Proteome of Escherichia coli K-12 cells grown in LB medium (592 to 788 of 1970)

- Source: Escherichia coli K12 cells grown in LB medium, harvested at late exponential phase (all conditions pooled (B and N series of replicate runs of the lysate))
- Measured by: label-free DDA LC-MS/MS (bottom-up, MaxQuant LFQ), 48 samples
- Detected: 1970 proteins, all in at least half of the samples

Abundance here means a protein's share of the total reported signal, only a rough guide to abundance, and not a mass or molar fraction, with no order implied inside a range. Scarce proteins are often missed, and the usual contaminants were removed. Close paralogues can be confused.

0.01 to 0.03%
- accB, Biotin carboxyl carrier protein of acetyl-CoA carboxylase
- amn, AMP nucleosidase
- araF, L-arabinose-binding periplasmic protein
- argG, Argininosuccinate synthase
- aroB, 3-dehydroquinate synthase
- aroK, Shikimate kinase 1
- asnB, Asparagine synthetase B [glutamine-hydrolyzing]
- atoB, Acetyl-CoA acetyltransferase
- bamA, Outer membrane protein assembly factor BamA
- bepA, Beta-barrel assembly-enhancing protease
- bglX, Periplasmic beta-glucosidase
- btuE, Thioredoxin/glutathione peroxidase BtuE
- can, Carbonic anhydrase 2
- cmk, Cytidylate kinase
- coaBC, Coenzyme A biosynthesis bifunctional protein CoaBC
- corC, Magnesium and cobalt efflux protein CorC
- creA, Protein CreA
- crl, Sigma factor-binding protein Crl
- cydA, Cytochrome bd-I ubiquinol oxidase subunit 1
- cysS, Cysteine--tRNA ligase
- dacA, D-alanyl-D-alanine carboxypeptidase DacA
- dacC, D-alanyl-D-alanine carboxypeptidase DacC
- dadX, Alanine racemase, catabolic
- dapB, 4-hydroxy-tetrahydrodipicolinate reductase
- dcyD, D-cysteine desulfhydrase
- def, Peptide deformylase
- der, GTPase Der
- dhaL, PEP-dependent dihydroxyacetone kinase, ADP-binding subunit DhaL
- dhaM, PEP-dependent dihydroxyacetone kinase, phosphoryl donor subunit DhaM
- dmsA, Dimethyl sulfoxide reductase DmsA
- dnaN, Beta sliding clamp
- dsdA, D-serine dehydratase
- dut, Deoxyuridine 5'-triphosphate nucleotidohydrolase
- engB, Probable GTP-binding protein EngB
- fbp, Fructose-1,6-bisphosphatase class 1
- fliD, Flagellar hook-associated protein 2
- fmt, Methionyl-tRNA formyltransferase
- folD, Bifunctional protein FolD
- folE, GTP cyclohydrolase 1
- frsA, Esterase FrsA
- fruB, Multiphosphoryl transfer protein
- ftsH, ATP-dependent zinc metalloprotease FtsH
- fumC, Fumarate hydratase class II
- glgP, Glycogen phosphorylase
- glnB, Nitrogen regulatory protein P-II 1
- gloB, Hydroxyacylglutathione hydrolase GloB
- gltB, Glutamate synthase [NADPH] large chain
- glyQ, Glycine--tRNA ligase alpha subunit
- gnsB, Protein GnsB
- gpt, Xanthine-guanine phosphoribosyltransferase
- gshA, Glutamate--cysteine ligase
- gstB, Glutathione S-transferase GstB
- guaC, GMP reductase
- hcxB, Hydroxycarboxylate dehydrogenase B
- hemC, Porphobilinogen deaminase
- hemE, Uroporphyrinogen decarboxylase
- hflX, GTPase HflX
- hfq, RNA-binding protein Hfq
- hscA, Chaperone protein HscA
- hsdM, Type I restriction enzyme EcoKI methylase subunit
- hsdR, Type I restriction enzyme EcoKI endonuclease subunit
- iscU, Iron-sulfur cluster assembly scaffold protein IscU
- kdgK, 2-dehydro-3-deoxygluconokinase
- kdgR, HTH-type transcriptional regulator KdgR
- kdsB, 3-deoxy-manno-octulosonate cytidylyltransferase
- kdsD, Arabinose 5-phosphate isomerase KdsD
- lepA, Elongation factor 4
- ligA, DNA ligase
- lipA, Lipoyl synthase
- lolA, Outer-membrane lipoprotein carrier protein
- lptA, Lipopolysaccharide export system protein LptA
- lptB, Lipopolysaccharide export system ATP-binding protein LptB
- ltaE, Low specificity L-threonine aldolase
- malM, Maltose operon periplasmic protein
- melA, Alpha-galactosidase
- metQ, D-methionine-binding lipoprotein MetQ
- mfd, Transcription-repair-coupling factor
- miaB, tRNA-2-methylthio-N(6)-dimethylallyladenosine synthase
- minE, Cell division topological specificity factor
- mnmA, tRNA-specific 2-thiouridylase MnmA
- moeA, Molybdopterin molybdenumtransferase
- mpl, UDP-N-acetylmuramate--L-alanyl-gamma-D-glutamyl-meso-2,6-diaminoheptandioate ligase
- mppA, Periplasmic murein peptide-binding protein MppA
- mprA, Transcriptional repressor MprA
- msrA, Peptide methionine sulfoxide reductase MsrA
- msrC, Free methionine-R-sulfoxide reductase
- murA, UDP-N-acetylglucosamine 1-carboxyvinyltransferase
- murD, UDP-N-acetylmuramoylalanine--D-glutamate ligase
- murE, UDP-N-acetylmuramoyl-L-alanyl-D-glutamate--2,6-diaminopimelate ligase
- murQ, N-acetylmuramic acid 6-phosphate etherase
- nagD, Ribonucleotide monophosphatase NagD
- nanA, N-acetylneuraminate lyase
- nikA, Nickel-binding periplasmic protein
- nrdB, Ribonucleoside-diphosphate reductase 1 subunit beta
- nusB, Transcription antitermination protein NusB
- obgE, GTPase ObgE/CgtA
- ompC, Outer membrane porin C
- ompW, Outer membrane protein W
- orn, Oligoribonuclease
- oxyR, DNA-binding transcriptional dual regulator OxyR
- patD, Gamma-aminobutyraldehyde dehydrogenase
- pdxH, Pyridoxine/pyridoxamine 5'-phosphate oxidase
- pdxI, Pyridoxine 4-dehydrogenase
- pheA, Bifunctional chorismate mutase/prephenate dehydratase
- phoP, Transcriptional regulatory protein PhoP
- ppiC, Peptidyl-prolyl cis-trans isomerase C
- prc, Tail-specific protease
- prmB, Ribosomal protein uL3 glutamine methyltransferase
- proB, Glutamate 5-kinase
- psd, Phosphatidylserine decarboxylase proenzyme
- pssA, CDP-diacylglycerol--serine O-phosphatidyltransferase PssA
- pstS, Phosphate-binding protein PstS
- purU, Formyltetrahydrofolate deformylase
- pyrC, Dihydroorotase
- pyrH, Uridylate kinase
- pyrI, Aspartate carbamoyltransferase regulatory chain
- raiA, Ribosome-associated inhibitor A
- rclA, Probable pyridine nucleotide-disulfide oxidoreductase RclA
- rdgC, Recombination-associated protein RdgC
- rfbD, dTDP-4-dehydrorhamnose reductase
- rhlB, ATP-dependent RNA helicase RhlB
- rihC, Non-specific ribonucleoside hydrolase RihC
- rlmI, Ribosomal RNA large subunit methyltransferase I
- rmf, Ribosome modulation factor
- rnc, Ribonuclease 3
- rob, Right origin-binding protein
- rof, Protein rof
- rpmJ, Large ribosomal subunit protein bL36A
- rseA, Anti-sigma-E factor RseA
- rsmH, Ribosomal RNA small subunit methyltransferase H
- rsuA, Ribosomal small subunit pseudouridine synthase A
- sbmC, DNA gyrase inhibitor
- sdaA, L-serine dehydratase 1
- seqA, Negative modulator of initiation of replication
- serA, D-3-phosphoglycerate dehydrogenase
- slyA, Transcriptional regulator SlyA
- slyB, Outer membrane lipoprotein SlyB
- sufA, Iron-sulfur cluster assembly protein SufA
- sufB, Iron-sulfur cluster assembly protein SufB
- sufC, Probable ATP-dependent transporter SufC
- sufD, Iron-sulfur cluster assembly protein SufD
- sufS, Cysteine desulfurase
- tar, Methyl-accepting chemotaxis protein II
- tas, Protein tas
- tesB, Acyl-CoA thioesterase 2
- thiI, tRNA sulfurtransferase
- thrB, Homoserine kinase
- tldD, Metalloprotease TldD
- treA, Periplasmic trehalase
- trmB, tRNA (guanine-N(7)-)-methyltransferase
- trmJ, tRNA (cytidine/uridine-2'-O-)-methyltransferase TrmJ
- trpC, Tryptophan biosynthesis protein TrpCF
- trpE, Anthranilate synthase component 1
- ubiE, Ubiquinone/menaquinone biosynthesis C-methyltransferase UbiE
- ugpB, sn-glycerol-3-phosphate-binding periplasmic protein UgpB
- uxaB, Altronate oxidoreductase
- uxuB, D-mannonate oxidoreductase
- xdhD, Probable hypoxanthine oxidase XdhD
- xthA, Exodeoxyribonuclease III
- yaeP, UPF0253 protein YaeP
- yaiA, Uncharacterized protein YaiA
- yajL, Protein/nucleic acid deglycase 3
- ybaY, Uncharacterized lipoprotein YbaY
- ybbA, Uncharacterized ABC transporter ATP-binding protein YbbA
- ybhB, UPF0098 protein YbhB
- ybiT, Probable ATP-binding protein YbiT
- ycbB, Probable L,D-transpeptidase YcbB
- yccX, Acylphosphatase
- yciG, Uncharacterized protein YciG
- yciI, Protein YciI
- ydcS, Bifunctional polyhydroxybutyrate synthase / ABC transporter periplasmic binding protein
- ydcY, Uncharacterized protein YdcY
- yeaO, Uncharacterized protein YeaO
- yebF, Protein YebF
- yecD, Isochorismatase family protein YecD
- yeeN, Probable transcriptional regulatory protein YeeN
- yejL, UPF0352 protein YejL
- yfcE, Phosphodiesterase YfcE
- yfgD, Uncharacterized protein YfgD
- yfiF, Uncharacterized tRNA/rRNA methyltransferase YfiF
- ygaM, Uncharacterized protein YgaM
- ygeW, Putative carbamoyltransferase YgeW
- ygfK, Putative oxidoreductase YgfK
- yggL, Uncharacterized protein YggL
- yggN, Uncharacterized protein YggN
- yhgF, Protein YhgF
- yhhW, Quercetin 2,3-dioxygenase
- yhhX, Uncharacterized oxidoreductase YhhX
- yhjJ, Protein YhjJ
- yihI, Der GTPase-activating protein YihI
- yiiM, Protein YiiM
- yjdC, HTH-type transcriptional regulator YjdC
- ymdB, O-acetyl-ADP-ribose deacetylase
- ynfD, Uncharacterized protein YnfD
- yqjC, Protein YqjC
- yqjG, Glutathionyl-hydroquinone reductase YqjG
- ysgA, Putative carboxymethylenebutenolidase